Title: Arabidopsis thaliana AT5G42660.1 (AT5g42660/MJB21_3)

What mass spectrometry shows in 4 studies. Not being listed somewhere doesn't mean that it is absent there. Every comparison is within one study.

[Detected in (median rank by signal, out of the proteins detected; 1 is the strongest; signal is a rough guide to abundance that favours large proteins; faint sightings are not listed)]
- seed — rank 4600 of 7800 (1 study)
- whole plant — rank 6700 of 10000 (1 study)

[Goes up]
- 24 h white light vs 0 h (etiolated), in whole seedlings of Arabidopsis thaliana Col-0 grown 3 days in the dark: 8.3-fold (n=3)
- 48 h white light vs 0 h (etiolated), in whole seedlings of Arabidopsis thaliana Col-0 grown 3 days in the dark: 22-fold (n=3)
- 72 h white light vs 0 h (etiolated), in whole seedlings of Arabidopsis thaliana Col-0 grown 3 days in the dark: 21-fold (n=3)
- 96 h white light vs 0 h (etiolated), in whole seedlings of Arabidopsis thaliana Col-0 grown 3 days in the dark: 9.9-fold (n=3)

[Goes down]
- imbibed (48 h) vs after-ripened seeds, monosomal fraction, in seeds of Arabidopsis thaliana accession Col-0: 4.7-fold (n=3)